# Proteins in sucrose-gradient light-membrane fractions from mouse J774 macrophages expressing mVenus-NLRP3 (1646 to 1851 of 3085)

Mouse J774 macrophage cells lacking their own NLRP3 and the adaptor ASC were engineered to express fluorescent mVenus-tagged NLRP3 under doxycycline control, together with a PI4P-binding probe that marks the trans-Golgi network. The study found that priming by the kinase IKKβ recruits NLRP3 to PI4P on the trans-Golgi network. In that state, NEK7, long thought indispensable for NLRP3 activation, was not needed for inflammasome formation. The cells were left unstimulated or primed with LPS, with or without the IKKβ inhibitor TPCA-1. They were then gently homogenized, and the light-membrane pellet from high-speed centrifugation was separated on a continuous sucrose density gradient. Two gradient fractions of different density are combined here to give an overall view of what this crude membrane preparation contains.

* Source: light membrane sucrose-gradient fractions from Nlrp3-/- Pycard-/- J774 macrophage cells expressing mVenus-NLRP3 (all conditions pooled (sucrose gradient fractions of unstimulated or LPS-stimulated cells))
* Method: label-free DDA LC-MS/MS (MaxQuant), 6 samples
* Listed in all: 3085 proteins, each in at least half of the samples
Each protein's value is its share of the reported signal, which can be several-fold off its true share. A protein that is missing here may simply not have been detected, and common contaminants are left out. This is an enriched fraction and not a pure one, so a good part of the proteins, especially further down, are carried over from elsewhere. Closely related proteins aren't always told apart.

* Cpsf7 – Cleavage and polyadenylation specificity factor subunit 7 [Q8BTV2]  32 ppm, found in 3 of 6, known location: nucleus and cytoplasm
* Nap1l1 – Nucleosome assembly protein 1-like 1 [P28656]  32 ppm, known location: nucleus and cytoplasm
* Ddx23 – Probable ATP-dependent RNA helicase DDX23 [D3Z0M9]  32 ppm, found in 3 of 6
* Cwf19l1 – CWF19-like protein 1 [Q8CI33]  32 ppm, found in 5 of 6
* Nxf1 – Nuclear RNA export factor 1 [Q99JX7]  32 ppm, found in 3 of 6, known location: nucleus and nucleoplasm
* Arf6 – ADP-ribosylation factor 6 [P62331]  32 ppm, found in 5 of 6, known location: cytoplasm and cytosol
* Commd10 – COMM domain-containing protein 10 [Q8JZY2]  32 ppm, found in 5 of 6, known location: cytoplasm and nucleus
* Recql – ATP-dependent DNA helicase Q1 [Q9Z129]  32 ppm, found in 3 of 6, known location: nucleus
* Vps26c – Vacuolar protein sorting-associated protein 26C [O35075]  31 ppm, found in 5 of 6, known location: endosome
* Hmmr – Hyaluronan mediated motility receptor [Q00547]  31 ppm, found in 3 of 6, known location: cell surface and cytoplasm
* Ubtf – Nucleolar transcription factor 1 [P25976]  31 ppm, found in 4 of 6, known location: nucleus and nucleolus
* Ppie – Peptidyl-prolyl cis-trans isomerase E [Q9QZH3]  31 ppm, found in 5 of 6, known location: nucleus
* Cops2 – COP9 signalosome complex subunit 2 [P61202]  31 ppm, known location: cytoplasm and nucleus
* Abhd16a – Phosphatidylserine lipase ABHD16A [Q9Z1Q2]  31 ppm, found in 4 of 6, known location: membrane
* Gtpbp1 – GTP-binding protein 1 [O08582]  31 ppm, found in 3 of 6, known location: cytoplasm
* Arfip1 – Arfaptin-1 [G5E8V9]  31 ppm, found in 5 of 6, known location: Golgi
* Gmps – GMP synthase [glutamine-hydrolyzing] [Q3THK7]  31 ppm, known location: cytoplasm and cytosol
* Uri1 – Unconventional prefoldin RPB5 interactor [Q3TLD5]  31 ppm, found in 4 of 6, known location: nucleus and cytoplasm
* Dnaaf10 – Dynein axonemal assembly factor 10 [Q8BGF3]  31 ppm, known location: dynein axonemal particle
* Srrm2 – Serine/arginine repetitive matrix protein 2 [Q8BTI8]  31 ppm, found in 3 of 6, known location: nucleus
* Srp9 – Signal recognition particle 9 kDa protein [P49962]  31 ppm, known location: cytoplasm
* Cmas – N-acylneuraminate cytidylyltransferase [Q99KK2]  31 ppm, found in 3 of 6, known location: nucleus
* Usp19 – Ubiquitin carboxyl-terminal hydrolase 19 [Q3UJD6]  31 ppm, known location: endoplasmic reticulum
* Retreg3 – Reticulophagy regulator 3 [Q9CQV4]  31 ppm, found in 5 of 6, known location: endoplasmic reticulum
* Ehbp1l1 – EH domain-binding protein 1-like protein 1 [Q99MS7]  31 ppm, found in 4 of 6, known location: endosome and recycling endosome
* Fmo5 – Flavin-containing monooxygenase 5 [P97872]  31 ppm, found in 3 of 6, known location: microsome membrane and endoplasmic reticulum
* Tmem41b – Transmembrane protein 41B [Q8K1A5]  31 ppm, found in 3 of 6, known location: endoplasmic reticulum and endomembrane system
* Cr1l – Complement component receptor 1-like protein [Q64735]  31 ppm, known location: membrane
* Ppp6r1 – Serine/threonine-protein phosphatase 6 regulatory subunit 1 [Q7TSI3]  31 ppm, known location: cytoplasm
* Gba1 – Lysosomal acid glucosylceramidase [P17439]  31 ppm, found in 5 of 6, known location: lysosome
* Tmem9b – Transmembrane protein 9B [Q9JJR8]  31 ppm, found in 4 of 6, known location: lysosome and early endosome membrane
* Glipr1 – Glioma pathogenesis-related protein 1 [Q9CWG1]  31 ppm, found in 4 of 6, known location: membrane
* Eif4e2 – Eukaryotic translation initiation factor 4E type 2 [Q8BMB3]  31 ppm, known location: cytoplasm and p-body
* Pex3 – Peroxisomal biogenesis factor 3 [Q9QXY9]  31 ppm, found in 3 of 6, known location: peroxisome
* Hnrnpul1 – Heterogeneous nuclear ribonucleoprotein U-like protein 1 [Q8VDM6]  30 ppm, known location: nucleus
* Hspa9 – Stress-70 protein, mitochondrial [P38647]  30 ppm, found in 3 of 6, known location: mitochondrion and nucleus
* Ints9 – Integrator complex subunit 9 [Q8K114]  30 ppm, found in 3 of 6, known location: nucleus and cytoplasm
* Topbp1 – DNA topoisomerase 2-binding protein 1 [Q6ZQF0]  30 ppm, found in 4 of 6, known location: nucleus and chromosome
* Alg2 – Alpha-1,3/1,6-mannosyltransferase ALG2 [Q9DBE8]  30 ppm, found in 3 of 6, known location: endoplasmic reticulum
* Vrk1 – Serine/threonine-protein kinase VRK1 [Q80X41]  30 ppm, found in 3 of 6, known location: nucleus and cytoplasm
* Nlrp3 – NACHT, LRR and PYD domains-containing protein 3 [Q8R4B8]  30 ppm, known location: cytoplasm and cytosol
* Tmppe – Transmembrane protein with metallophosphoesterase domain [D3Z286]  30 ppm, found in 3 of 6
* Usp16 – Ubiquitin carboxyl-terminal hydrolase 16 [Q99LG0]  30 ppm, found in 3 of 6, known location: nucleus and cytoplasm
* Mtss1 – Protein MTSS 1 [Q8R1S4]  30 ppm, found in 4 of 6, known location: cytoplasm and cytoskeleton
* Arfgap2 – ADP-ribosylation factor GTPase-activating protein 2 [Q99K28]  30 ppm, found in 5 of 6, known location: cytoplasm and Golgi
* Rbms1 – RNA-binding motif, single-stranded-interacting protein 1 [Q91W59]  30 ppm, found in 4 of 6, known location: nucleus
* Tex30 – Testis-expressed protein 30 [Q3TUU5]  30 ppm, found in 3 of 6
* Gatad2b – Transcriptional repressor p66-beta [Q8VHR5]  30 ppm, found in 4 of 6, known location: nucleus and chromosome
* Sec62 – Translocation protein SEC62 [Q8BU14]  30 ppm, found in 3 of 6, known location: endoplasmic reticulum
* Brcc3 – Lys-63-specific deubiquitinase BRCC36 [P46737]  30 ppm, found in 5 of 6, known location: nucleus and cytoplasm
* Ranbp10 – Ran-binding protein 10 [Q6VN19]  30 ppm, found in 5 of 6, known location: cytoplasm and nucleus
* Tnip3 – TNFAIP3-interacting protein 3 [Q3SXA6]  30 ppm, found in 5 of 6
* Nelfcd – Negative elongation factor D [Q922L6]  30 ppm, found in 4 of 6, known location: nucleus
* Adrm1 – Proteasomal ubiquitin receptor ADRM1 [Q9JKV1]  30 ppm, found in 3 of 6, known location: cytoplasm and nucleus
* Pcf11 – Pre-mRNA cleavage complex 2 protein Pcf11 [G3X9Z4]  30 ppm, found in 3 of 6, known location: nucleus
* Alg8 – Dolichyl pyrophosphate Glc1Man9GlcNAc2 alpha-1,3-glucosyltransferase [Q6P8H8]  30 ppm, found in 3 of 6, known location: endoplasmic reticulum
* Drosha – Ribonuclease 3 [Q5HZJ0]  30 ppm, found in 3 of 6, known location: nucleus and nucleolus
* Commd3 – COMM domain-containing protein 3 [Q63829]  30 ppm, known location: cytoplasm and nucleus
* Rbm26 – RNA-binding protein 26 [Q6NZN0]  30 ppm, found in 3 of 6
* Psat1 – Phosphoserine aminotransferase [Q99K85]  30 ppm
* Las1l – Ribosomal biogenesis protein LAS1L [A2BE28]  30 ppm, found in 5 of 6, known location: nucleus and nucleolus
* Sphk2 – Sphingosine kinase 2 [Q9JIA7]  30 ppm, found in 5 of 6, known location: lysosome and cytoplasm
* Arf1/Arf3/Arf2 – ADP-ribosylation factor 1 [P84078]  30 ppm, found in 4 of 6, known location: Golgi and synapse
* Lpcat4 – Lysophospholipid acyltransferase LPCAT4 [Q6NVG1]  29 ppm, found in 3 of 6, known location: endoplasmic reticulum
* Pycr2 – Pyrroline-5-carboxylate reductase 2 [Q922Q4]  29 ppm, known location: cytoplasm and mitochondrion
* Wdr55 – WD repeat-containing protein 55 [Q9CX97]  29 ppm, found in 3 of 6, known location: nucleus and nucleolus
* Lrrc40 – Leucine-rich repeat-containing protein 40 [Q9CRC8]  29 ppm, found in 5 of 6
* Ireb2 – Iron-responsive element-binding protein 2 [Q811J3]  29 ppm, found in 3 of 6, known location: cytoplasm
* Dhx29 – ATP-dependent RNA helicase DHX29 [Q6PGC1]  29 ppm, known location: cytoplasm
* Pex16 – Peroxisomal membrane protein PEX16 [Q91XC9]  29 ppm, found in 3 of 6, known location: peroxisome
* Pstpip1 – Proline-serine-threonine phosphatase-interacting protein 1 [P97814]  29 ppm, known location: cytoplasm and perinuclear region
* Itpr2 – Inositol 1,4,5-trisphosphate-gated calcium channel ITPR2 [Q9Z329]  29 ppm, found in 3 of 6, known location: endoplasmic reticulum and cytoplasmic vesicle
* Gusb – Beta-glucuronidase [P12265]  29 ppm, known location: lysosome and endoplasmic reticulum
* Fdft1 – Squalene synthase [P53798]  29 ppm, found in 4 of 6, known location: endoplasmic reticulum
* Rraga/Rragb – Ras-related GTP-binding protein A [Q80X95]  29 ppm, found in 5 of 6, known location: cytoplasm and nucleus
* Grk2 – Beta-adrenergic receptor kinase 1 [Q99MK8]  29 ppm, known location: cytoplasm and cell membrane
* Akr1b8 – Aldose reductase-related protein 2 [P45377]  29 ppm, known location: cytoplasm
* Emc4 – ER membrane protein complex subunit 4 [Q9CZX9]  29 ppm, found in 3 of 6, known location: endoplasmic reticulum
* Skap2 – Src kinase-associated phosphoprotein 2 [Q3UND0]  29 ppm, found in 5 of 6, known location: cytoplasm
* Rprd1b – Regulation of nuclear pre-mRNA domain-containing protein 1B [Q9CSU0]  29 ppm, known location: nucleus
* Lsg1 – Large subunit GTPase 1 homolog [Q3UM18]  29 ppm, known location: cytoplasm and endoplasmic reticulum
* Ccna2 – Cyclin-A2 [P51943]  29 ppm, found in 4 of 6, known location: nucleus and cytoplasm
* Smarcc2 – SWI/SNF complex subunit SMARCC2 [Q6PDG5]  29 ppm, known location: nucleus
* Pik3c3 – Phosphatidylinositol 3-kinase catalytic subunit type 3 [Q6PF93]  29 ppm, known location: midbody and late endosome
* Nfatc2 – Nuclear factor of activated T-cells, cytoplasmic 2 [Q60591]  29 ppm, found in 4 of 6, known location: cytoplasm and nucleus
* Lsm4 – U6 snRNA-associated Sm-like protein LSm4 [Q9QXA5]  29 ppm, found in 3 of 6, known location: nucleus
* Ppp1r9b – Neurabin-2 [Q6R891]  29 ppm, found in 3 of 6, known location: cytoplasm and cytoskeleton
* Ascc2 – Activating signal cointegrator 1 complex subunit 2 [Q91WR3]  29 ppm, found in 3 of 6, known location: nucleus
* Wbp11 – WW domain-binding protein 11 [Q923D5]  28 ppm, found in 5 of 6, known location: nucleus and cytoplasm
* Selenot – Thioredoxin reductase-like selenoprotein T [P62342]  28 ppm, found in 3 of 6, known location: endoplasmic reticulum
* Emc10 – ER membrane protein complex subunit 10 [Q3TAS6]  28 ppm, found in 3 of 6, known location: secreted and endoplasmic reticulum
* Hnrnph2 – Heterogeneous nuclear ribonucleoprotein H2 [P70333]  28 ppm, found in 3 of 6, known location: nucleus and nucleoplasm
* Rab5b – Ras-related protein Rab-5B [P61021]  28 ppm, known location: cell membrane and early endosome membrane
* Cep170 – Centrosomal protein of 170 kDa [Q6A065]  28 ppm, found in 3 of 6, known location: cytoplasm and cytoskeleton
* Pes1 – Pescadillo homolog [Q9EQ61]  28 ppm, found in 5 of 6, known location: nucleus and nucleolus
* Blvrb – Flavin reductase (NADPH) [Q923D2]  28 ppm, known location: cytoplasm
* Synj2bp – Synaptojanin-2-binding protein [Q9D6K5]  28 ppm, found in 3 of 6, known location: mitochondrion and cytoplasm
* Prpf40a – Pre-mRNA-processing factor 40 homolog A [Q9R1C7]  28 ppm, found in 3 of 6, known location: nucleus
* Atp5mk – ATP synthase F(0) complex subunit k, mitochondrial [Q78IK2]  28 ppm, found in 5 of 6, known location: mitochondrion
* Anapc5 – Anaphase-promoting complex subunit 5 [Q8BTZ4]  28 ppm, found in 3 of 6, known location: nucleus and cytoplasm
* Ints14 – Integrator complex subunit 14 [Q8R3P6]  28 ppm, found in 4 of 6, known location: nucleus
* Tfip11 – Tuftelin-interacting protein 11 [Q9ERA6]  28 ppm, known location: cytoplasm and nucleus
* Agfg1 – Arf-GAP domain and FG repeat-containing protein 1 [Q8K2K6]  28 ppm, known location: nucleus and cytoplasmic vesicle
* Bcap29 – B-cell receptor-associated protein 29 [Q61334]  28 ppm, found in 4 of 6, known location: endoplasmic reticulum
* Fig4 – Polyphosphoinositide phosphatase [Q91WF7]  28 ppm, found in 3 of 6, known location: endosome membrane
* Txlng – Gamma-taxilin [Q8BHN1]  28 ppm, found in 3 of 6, known location: nucleus and cytoplasm
* H2ax – Histone H2AX [P27661]  28 ppm, found in 3 of 6, known location: nucleus and chromosome
* Eri1 – 3'-5' exoribonuclease 1 [Q7TMF2]  28 ppm, found in 3 of 6, known location: cytoplasm and nucleus
* Stx4 – Syntaxin-4 [P70452]  28 ppm, known location: cell membrane and cell projection
* Mfsd1 – Lysosomal dipeptide transporter MFSD1 [Q9DC37]  28 ppm, found in 5 of 6, known location: lysosome
* Tut7 – Terminal uridylyltransferase 7 [Q5BLK4]  28 ppm, found in 3 of 6, known location: cytoplasm
* Dpysl2 – Dihydropyrimidinase-related protein 2 [O08553]  28 ppm, known location: cytoplasm and cytosol
* Ywhaq – 14-3-3 protein theta [P68254]  28 ppm, known location: cytoplasm
* H1-1 – Histone H1.1 [P43275]  28 ppm, found in 3 of 6, known location: nucleus and chromosome
* Prkaa1 – 5'-AMP-activated protein kinase catalytic subunit alpha-1 [Q5EG47]  28 ppm, known location: cytoplasm and nucleus
* Prkra – Interferon-inducible double-stranded RNA-dependent protein kinase activator A [Q9WTX2]  27 ppm, found in 5 of 6, known location: cytoplasm and perinuclear region
* Tdrkh – Tudor and KH domain-containing protein [Q80VL1]  27 ppm, found in 5 of 6, known location: cytoplasm and mitochondrion
* Vps4b – Vacuolar protein sorting-associated protein 4B [P46467]  27 ppm, known location: late endosome membrane
* Spata31h1 – SPATA31 subfamily H member 1 [A0A1W2P6U8]  27 ppm, found in 3 of 6
* Abcc3 – ATP-binding cassette sub-family C member 3 [B2RX12]  27 ppm, known location: basolateral cell membrane and basal cell membrane
* Mydgf – Myeloid-derived growth factor [Q9CPT4]  27 ppm, found in 4 of 6, known location: secreted and endoplasmic reticulum
* Exoc1 – Exocyst complex component 1 [Q8R3S6]  27 ppm, found in 5 of 6, known location: midbody and midbody ring
* Retreg2 – Reticulophagy regulator 2 [Q6NS82]  27 ppm, known location: endoplasmic reticulum
* Flot2 – Flotillin-2 [Q60634]  27 ppm, known location: cell membrane and membrane
* Leo1 – RNA polymerase-associated protein LEO1 [Q5XJE5]  27 ppm, found in 3 of 6, known location: nucleus
* Nploc4 – Nuclear protein localization protein 4 homolog [P60670]  27 ppm, known location: cytoplasm and cytosol
* Cers6 – Ceramide synthase 6 [Q8C172]  27 ppm, found in 4 of 6, known location: endoplasmic reticulum
* Glrx3 – Glutaredoxin-3 [Q9CQM9]  27 ppm, found in 5 of 6, known location: cytoplasm and cytosol
* Trip4 – Activating signal cointegrator 1 [Q9QXN3]  27 ppm, found in 3 of 6, known location: nucleus and cytoplasm
* Nup98 – Nuclear pore complex protein Nup98-Nup96 [Q6PFD9]  27 ppm, found in 4 of 6, known location: nucleus and nuclear pore complex
* Cops4 – COP9 signalosome complex subunit 4 [O88544]  27 ppm, found in 4 of 6, known location: cytoplasm and nucleus
* Ldah – Lipid droplet-associated hydrolase [Q8BVA5]  27 ppm, found in 5 of 6, known location: lipid droplet and endoplasmic reticulum
* Dnm1l – Dynamin-1-like protein [Q8K1M6]  27 ppm, known location: cytoplasm and cytosol
* Erlec1 – Endoplasmic reticulum lectin 1 [Q8VEH8]  27 ppm, found in 3 of 6, known location: endoplasmic reticulum
* Cab39 – Calcium-binding protein 39 [Q06138]  26 ppm, known location: cytoplasm
* Gid8 – Glucose-induced degradation protein 8 homolog [Q9D7M1]  26 ppm, found in 3 of 6, known location: cytoplasm and nucleus
* Commd4 – COMM domain-containing protein 4 [Q9CQ02]  26 ppm, known location: cytoplasm and nucleus
* Wasf2 – Actin-binding protein WASF2 [Q8BH43]  26 ppm, known location: cytoplasm and cytoskeleton
* Wdr91 – WD repeat-containing protein 91 [Q7TMQ7]  26 ppm, known location: early endosome membrane and late endosome membrane
* Git1 – ARF GTPase-activating protein GIT1 [Q68FF6]  26 ppm, known location: cytoplasm and presynapse
* Cryzl1 – Quinone oxidoreductase-like protein 1 [Q921W4]  26 ppm, found in 3 of 6, known location: early endosome
* Ubxn4 – UBX domain-containing protein 4 [Q8VCH8]  26 ppm, found in 3 of 6, known location: endoplasmic reticulum and nucleus
* Ik – Protein Red [Q9Z1M8]  26 ppm, found in 3 of 6, known location: nucleus and nucleoplasm
* Nol9 – Polynucleotide 5'-hydroxyl-kinase NOL9 [Q3TZX8]  26 ppm, found in 4 of 6, known location: nucleus and nucleolus
* Sec13 – Protein SEC13 homolog [Q9D1M0]  26 ppm, known location: cytoplasmic vesicle and copii-coated vesicle membrane
* Sfxn1 – Sideroflexin-1 [Q99JR1]  26 ppm, found in 3 of 6, known location: mitochondrion
* Fcho2 – F-BAR domain only protein 2 [Q3UQN2]  26 ppm, found in 5 of 6, known location: membrane and clathrin-coated pit
* Nup160 – Nuclear pore complex protein Nup160 [Q9Z0W3]  26 ppm, found in 5 of 6, known location: nucleus and nuclear pore complex
* Napsa – Napsin-A [O09043]  26 ppm, known location: secreted
* Agpat5 – 1-acyl-sn-glycerol-3-phosphate acyltransferase epsilon [Q9D1E8]  26 ppm, found in 4 of 6, known location: endoplasmic reticulum and nucleus
* Tra2a – Transformer-2 protein homolog alpha [Q6PFR5]  26 ppm, found in 5 of 6, known location: nucleus
* Sec23a – Protein transport protein Sec23A [Q01405]  26 ppm, found in 5 of 6, known location: cytoplasmic vesicle and copii-coated vesicle membrane
* Arfgef2 – Brefeldin A-inhibited guanine nucleotide-exchange protein 2 [A2A5R2]  26 ppm, known location: cytoplasm and membrane
* Ube4a – Ubiquitin conjugation factor E4 A [E9Q735]  26 ppm, known location: cytoplasm
* Elp6 – Elongator complex protein 6 [Q8BK75]  26 ppm, found in 3 of 6, known location: cytoplasm and nucleus
* Prc1 – Protein regulator of cytokinesis 1 [Q99K43]  26 ppm, found in 3 of 6, known location: nucleus and cytoplasm
* Usp9x – Ubiquitin carboxyl-terminal hydrolase 9X [P70398]  26 ppm, known location: cytoplasm and cytosol
* Vma22 – Vacuolar ATPase assembly protein VMA22 [Q8VE99]  26 ppm, found in 3 of 6, known location: endosome and lysosome
* Dimt1 – Dimethyladenosine transferase [Q9D0D4]  26 ppm, found in 5 of 6, known location: nucleus and nucleoplasm
* Pik3r4 – Phosphoinositide 3-kinase regulatory subunit 4 [Q8VD65]  26 ppm, known location: late endosome and cytoplasmic vesicle
* Ntpcr – Cancer-related nucleoside-triphosphatase homolog [Q9CQA9]  26 ppm, found in 3 of 6
* Fmr1 – Fragile X messenger ribonucleoprotein 1 [P35922]  26 ppm, found in 5 of 6, known location: cytoplasm and cytoplasmic ribonucleoprotein granule
* Atic – Bifunctional purine biosynthesis protein ATIC [Q9CWJ9]  26 ppm, known location: cytoplasm and cytosol
* Pitpna – Phosphatidylinositol transfer protein alpha isoform [P53810]  25 ppm, found in 5 of 6, known location: cytoplasm and nucleus
* Ppfibp1 – Liprin-beta-1 [Q8C8U0]  25 ppm, found in 4 of 6, known location: cytoplasm and cell cortex
* Ppt1 – Palmitoyl-protein thioesterase 1 [O88531]  25 ppm, found in 5 of 6, known location: lysosome and secreted
* Myo1f – Unconventional myosin-If [P70248]  25 ppm, found in 5 of 6
* Ptpra – Receptor-type tyrosine-protein phosphatase alpha [P18052]  25 ppm, found in 5 of 6, known location: cell membrane and cell junction
* Stat6 – Signal transducer and transcription activator 6 [P52633]  25 ppm, known location: cytoplasm and nucleus
* Atp5f1c – ATP synthase F(1) complex subunit gamma, mitochondrial [Q91VR2]  25 ppm, found in 3 of 6, known location: mitochondrion
* Tor2a – Torsin-2A [Q8R1J9]  25 ppm, found in 3 of 6, known location: endoplasmic reticulum
* Snx20 – Sorting nexin-20 [Q9D2Y5]  25 ppm, found in 3 of 6, known location: early endosome membrane and cell membrane
* Ppp1r18 – Phostensin [Q8BQ30]  25 ppm, known location: cytoplasm and cytoskeleton
* Psmb7 – Proteasome subunit beta type-7 [P70195]  25 ppm, found in 3 of 6, known location: cytoplasm and nucleus
* Nudt19 – Acyl-coenzyme A diphosphatase NUDT19 [P11930]  25 ppm, found in 3 of 6, known location: peroxisome
* Gpd2 – Glycerol-3-phosphate dehydrogenase, mitochondrial [Q64521]  25 ppm, found in 3 of 6, known location: mitochondrion
* Ccnt1 – Cyclin-T1 [Q9QWV9]  25 ppm, found in 3 of 6, known location: nucleus
* Pop1 – Processing of precursor 1, ribonuclease P/MRP family, (S. cerevisiae) [Q9D4G5]  25 ppm, found in 4 of 6
* Rrm1 – Ribonucleoside-diphosphate reductase large subunit [P07742]  25 ppm, known location: cytoplasm
* Med27 – Mediator of RNA polymerase II transcription subunit 27 [Q9DB40]  25 ppm, known location: nucleus
* Dennd4b – DENN domain-containing protein 4B [Q3U1Y4]  25 ppm, known location: Golgi
* Mybbp1a – Myb-binding protein 1A [Q7TPV4]  25 ppm, found in 3 of 6, known location: nucleus and nucleolus
* Ccar2 – Cell cycle and apoptosis regulator protein 2 [Q8VDP4]  25 ppm, known location: nucleus and cytoplasm
* Gtf2h2 – General transcription factor IIH subunit 2 [Q9JIB4]  25 ppm, found in 3 of 6, known location: nucleus
* Arid1a – AT-rich interactive domain-containing protein 1A [A2BH40]  25 ppm, found in 5 of 6, known location: nucleus
* Rps6ka3 – Ribosomal protein S6 kinase alpha-3 [P18654]  25 ppm, found in 5 of 6, known location: nucleus and cytoplasm
* Hint1 – Adenosine 5'-monophosphoramidase HINT1 [P70349]  25 ppm, found in 4 of 6, known location: cytoplasm and nucleus
* Stim1 – Stromal interaction molecule 1 [P70302]  25 ppm, found in 3 of 6, known location: cell membrane and endoplasmic reticulum
* Lgals9 – Galectin-9 [O08573]  24 ppm, known location: cytoplasm and nucleus
* Gna13 – Guanine nucleotide-binding protein subunit alpha-13 [P27601]  24 ppm, found in 4 of 6, known location: membrane and melanosome
* Commd5 – COMM domain-containing protein 5 [Q8R395]  24 ppm, found in 5 of 6, known location: nucleus and cytoplasm
* Hadha – Trifunctional enzyme subunit alpha, mitochondrial [Q8BMS1]  24 ppm, known location: mitochondrion
* Dnajc7 – DnaJ homolog subfamily C member 7 [Q9QYI3]  24 ppm, found in 4 of 6, known location: cytoplasm and nucleus
* Casp1 – Caspase-1 [P29452]  24 ppm, known location: cytoplasm and cell membrane
* Slc11a2 – Natural resistance-associated macrophage protein 2 [P49282]  24 ppm, found in 5 of 6, known location: Golgi and early endosome membrane
* Ifi30 – Gamma-interferon-inducible lysosomal thiol reductase [Q9ESY9]  24 ppm, known location: secreted and lysosome
* Hmgcl – Hydroxymethylglutaryl-CoA lyase, mitochondrial [P38060]  24 ppm, found in 3 of 6, known location: mitochondrion and peroxisome
* Ddx47 – Probable ATP-dependent RNA helicase DDX47 [Q9CWX9]  24 ppm, found in 3 of 6, known location: nucleus and nucleolus
* Dap3 – Small ribosomal subunit protein mS29 [Q9ER88]  24 ppm, found in 5 of 6, known location: mitochondrion
* Pign – GPI ethanolamine phosphate transferase 1 [Q9R1S3]  24 ppm, found in 3 of 6, known location: endoplasmic reticulum
* Nsun2 – RNA cytosine C(5)-methyltransferase NSUN2 [Q1HFZ0]  24 ppm, found in 3 of 6, known location: nucleus and nucleolus
* Got2 – Aspartate aminotransferase, mitochondrial [P05202]  24 ppm, found in 3 of 6, known location: mitochondrion and cell membrane
* Crnkl1 – Crooked neck-like protein 1 [P63154]  24 ppm, found in 4 of 6, known location: nucleus
* Sun2 – SUN domain-containing protein 2 [Q8BJS4]  24 ppm, found in 3 of 6, known location: nucleus and endosome membrane
* Snx4 – Sorting nexin-4 [Q91YJ2]  24 ppm, known location: early endosome and early endosome membrane
* Cd81 – CD81 antigen [P35762]  24 ppm, found in 5 of 6, known location: cell membrane and basolateral cell membrane